Pja1 (E3 ubiquitin-protein ligase Praja-1), Mus musculus [O55176]

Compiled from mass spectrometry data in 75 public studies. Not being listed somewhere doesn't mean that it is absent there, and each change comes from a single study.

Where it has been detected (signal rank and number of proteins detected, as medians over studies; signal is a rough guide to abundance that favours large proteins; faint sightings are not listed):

- striatum  no. 3600 of 8800 (1 study)
- retina  no. 3100 of 6100 (2 studies, 1800 to 4400)
- E0771 cells  no. 3300 of 6000 (1 study)
- thalamus  no. 4000 of 8800 (1 study)
- liver  no. 3400 of 5900 (15 studies, middle half 3000 to 5000)
- pancreatic islets  no. 4200 of 8500 (2 studies, 4100 to 4300)
- hippocampus  no. 3500 of 5800 (3 studies, 2300 to 3500)
- MH22a cells  no. 3600 of 6300 (1 study)
- kidney  no. 4300 of 8700 (2 studies, 3000 to 5500)
- cortical neurons (Mus musculus with West Nile virus)  no. 3200 of 4800 (1 study)
- lung fibroblasts  no. 4000 of 7100 (1 study)
- cortical neurons  no. 3900 of 6700 (2 studies, 3000 to 4700)
- lung adenocarcinoma cells  no. 3600 of 5500 (1 study)
- MIN6 cells  no. 4700 of 8300 (1 study)
- mini-oocytes  no. 4000 of 6000 (1 study)
- primary neurons  no. 5100 of 9200 (1 study)
- brain  no. 4500 of 7200 (8 studies, middle half 3000 to 5100)
- dorsal root ganglion  no. 5000 of 8800 (2 studies, 4800 to 5200)
- embryonic cerebral cortex  no. 4200 of 6200 (2 studies, 3400 to 4900)
- mast cells  no. 4500 of 6600 (1 study)
- cerebral cortex  no. 4700 of 6800 (3 studies, 2900 to 4700)
- CD8+ T cells  no. 5300 of 7900 (1 study)
- hippocampal neurons  no. 5400 of 8000 (1 study)
- glomeruli  no. 6400 of 9700 (1 study)

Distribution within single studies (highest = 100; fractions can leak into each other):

- fractions of neural stem cells: cytosol 100, whole 61, nucleus 18

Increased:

- anti-CD40 (40 h) vs naive [B cells purified from lymph nodes of adult C57BL/6 mice]: quantified only in CD40 (n=3)
- NPLC0393 vs no NPLC0393, both with CCl4 [liver of male C57BL/6 mice]: 1.3-fold (n=3)
- IL-4 and IL-33 vs untreated [cultured primary mouse mast cells]: 1.7-fold (n=4)
- tirapazamine-resistant subline (kept in 5 µM tirapazamine) vs parental line [mouse MH22a hepatoma cells]: 1.7-fold (n=3)
- postnatal day 5 vs day 2 [oocytes isolated from mouse ovaries]: 1.6-fold (n=6)

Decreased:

- 50 uM H2O2 for 6 h vs untreated [mouse 661W photoreceptor-derived cells]: 2.8-fold (n=3)
- 50 uM H2O2 for 12 h vs untreated [mouse 661W photoreceptor-derived cells]: 2.3-fold (n=3)
- Compound 27 Elovl1 inhibitor (7 days) vs vehicle [membrane fraction of bone marrow cells from INR leukemic mice co-cultured with bone marrow endothelial cells]: 1.7-fold (n=3)
- 4 weeks vs 1 week of age [brain of C57BL/6J mice]: 1.6-fold (n=9)
- NMDA-induced chemical LTD vs untreated [primary cortical neurons cultured from E16.5 C57BL/6 mouse embryos]: 1.6-fold (n=4)
- oxaliplatin (50 uM, 48 h) vs vehicle [cultured dorsal root ganglion explants of adult wild-type mice]: 1.6-fold (n=4)
- oxaliplatin (25 uM, 48 h) vs vehicle [cultured dorsal root ganglion explants of adult wild-type mice]: 1.5-fold (n=4)
- 200 nM halofuginone (5 h) vs untreated, in eIF2α S/S cells [mouse embryonic fibroblasts with wild-type eIF2α (S/S)]: 2.3-fold (n=2)
- 200 nM halofuginone (5 h) vs untreated, in eIF2α A/A cells [mouse embryonic fibroblasts with non-phosphorylatable eIF2α (S51A, A/A)]: 1.9-fold (n=2)
- Elp3 knockout vs control, both with 50 nM rapamycin [mouse EPP2 pancreatic cancer cells with doxycycline-induced Cas9]: 1.7-fold (n=5)
- 50 nM rapamycin (40 h) vs DMSO in Ctu1 knockout cells [mouse EPP2 pancreatic cancer cells with doxycycline-induced Cas9]: 1.7-fold (n=5)
- 6-AN/Cys@ZIF-8 (24 h) vs untreated [mouse Hepa1-6 hepatoma cells]: 1.7-fold (n=4)
- Lrrc58 siRNA A vs scramble siRNA [primary hepatocytes isolated from mouse liver, cultured]: 1.6-fold (n=5)
- 4 weeks vs 1 week of age [kidney of C57BL/6J mice]: 1.8-fold (n=10)
- CCl4 vs olive oil control [liver of male C57BL/6 mice]: 1.4-fold (n=3)
- C26 tumour-bearing cachexia vs PBS control, both vehicle-treated [liver of adult male CD2F1 mice]: 2.4-fold (n=4)
- Ndufs4 knockout vs non-targeting control [allograft tumors of mouse melanoma cells grown in C57BL/6 mice]: 2-fold (n=4)
- postnatal day 15 vs day 10 [oocytes isolated from mouse ovaries]: 3.6-fold (n=6)
- 24 h 2D culture of primary hepatocytes vs whole liver [primary hepatocytes isolated from liver of adult male C57BL/6NTac mice and 2D-cultured vs liver of adult male C57BL/6NTac mice]: 5.3-fold (n=8)

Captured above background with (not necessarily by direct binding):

- APEX2-CDK3 proximity labeling vs control AAV [biotin-phenol proximity-labeled streptavidin pull-downs from AAV-infected primary mouse cortical neurons]: 3.2-fold (n=3)
- FLAG-Eif4a2 PTC pull-down vs empty FLAG vector [anti-FLAG pull-downs from Eif4a2-knockout mouse embryonic stem cells]: quantified only in Eif4a2 PTC (n=3)
- Homer1 intrabody-TurboID vs control TurboID [biotinylated proteins captured from hippocampal CA1 pyramidal neurons of mice]: 3.7-fold (n=4)
- Avi-PLEKHS1 pull-down vs untagged control pull-down, Pten wild type [streptavidin pull-downs from prostate of mice]: 4.7-fold (n=2)

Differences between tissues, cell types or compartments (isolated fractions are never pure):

- kidney vs brain [Mus musculus]: 1.3-fold lower (n=2)
- kidney vs liver, ZT4 [Mus musculus nuclear extract]: 2.6-fold lower (n=3)
- kidney vs liver, ZT7 [Mus musculus nuclear extract]: 1.8-fold lower (n=3)
- kidney vs liver, ZT10 [Mus musculus nuclear extract]: 4.5-fold lower (n=3)
- lung vs liver, ZT7 [Mus musculus nuclear extract]: 2.5-fold lower (n=3)
- lung vs liver, ZT10 [Mus musculus nuclear extract]: 2.1-fold lower (n=3)
- nucleus vs whole cell input [mouse neural stem cells]: 3.5-fold lower (n=4)
- nucleus vs cytosol [mouse neural stem cells]: 5.7-fold lower (n=4)

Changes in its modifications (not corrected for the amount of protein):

- S137 phosphorylation (O55176): Ybx1 shRNA knockdown vs non-targeting shRNA [mouse Ba/F3 pro-B cells expressing JAK2 V617F]: 1.5-fold lower (n=4)
- S137 phosphorylation (O55176): quizartinib (24 h) vs untreated [mouse Ba/F3 cells expressing FLT3-ITD with the insertion in the juxtamembrane domain]: 1.6-fold lower (n=4)
- S137 phosphorylation (O55176): pilocarpine-induced status epilepticus vs mock treatment, both 24 h after, diazepam given to both [hippocampus of adult male C57BL/6N mice]: 1.5-fold lower (n=4)
- S137 phosphorylation (O55176): Fgfr2 lacking exon 18 overexpression vs GFP [mouse NMuMG mammary epithelial cells stably expressing the indicated construct]: 1.9-fold higher (n=4)
- S175 phosphorylation (O55176): TNF vs untreated, both insulin-stimulated [mouse 3T3-L1 adipocytes differentiated in culture]: 1.5-fold higher (n=4)
- S204 phosphorylation (O55176): Ybx1 shRNA knockdown vs non-targeting shRNA [mouse Ba/F3 pro-B cells expressing JAK2 V617F]: 2.2-fold lower (n=4)
- S30 phosphorylation (O55176): high KCl (56 mM, 5 min) vs low KCl (5.6 mM, 5 min) [cultured hippocampal neurons from mouse embryos (DIV21)]: 1.5-fold lower (n=4)
- S319 phosphorylation (O55176): pilocarpine-induced status epilepticus vs mock treatment, both 4 h after, diazepam given to both [hippocampus of adult male C57BL/6N mice]: 1.4-fold lower (n=4)
- S319 phosphorylation (O55176): 450 mOsm/l medium vs 350 mOsm/l control, both at 37 °C [quiescent primary lung fibroblasts from mice, grown to confluence in culture]: 1.4-fold higher (n=2)
- S319 phosphorylation (O55176): Fgfr2 lacking exon 18 overexpression vs GFP [mouse NMuMG mammary epithelial cells stably expressing the indicated construct]: quantified only in Fgfr2-dE18 (n=4)
- S32 phosphorylation (O55176): high KCl (56 mM, 5 min) vs low KCl (5.6 mM, 5 min) [cultured hippocampal neurons from mouse embryos (DIV21)]: 1.6-fold lower (n=4)
- S32 phosphorylation (O55176): day 3 vs day 1 after plating, Erk1 R84H [mouse NIH3T3 cell clones stably expressing human Erk1]: 2.6-fold lower (n=3)
- S32 phosphorylation (O55176): Fgfr2 lacking exon 18 overexpression vs GFP [mouse NMuMG mammary epithelial cells stably expressing the indicated construct]: 1.7-fold higher (n=4)
- S341 phosphorylation (O55176): pilocarpine-induced status epilepticus vs mock treatment, both 4 h after, diazepam given to both [hippocampus of adult male C57BL/6N mice]: 1.3-fold lower (n=4)
- T231 phosphorylation (O55176): quizartinib (24 h) vs untreated [mouse Ba/F3 cells expressing FLT3-ITD with the insertion in the juxtamembrane domain]: 2.1-fold lower (n=4)
- T231 phosphorylation (O55176): Fgfr2 lacking exon 18 overexpression vs GFP [mouse NMuMG mammary epithelial cells stably expressing the indicated construct]: 1.7-fold higher (n=4)